Title: Neurospora crassa NCU06342, Phospholipase [Q7S9W4]

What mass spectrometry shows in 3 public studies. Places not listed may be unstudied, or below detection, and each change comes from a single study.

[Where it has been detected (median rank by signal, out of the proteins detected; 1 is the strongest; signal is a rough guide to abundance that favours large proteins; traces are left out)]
- mycelium  no. 300 of 3600 (1 study)
- cultured cells  no. 980 of 3200 (2 studies)
- conidia  no. 2000 of 3600 (1 study)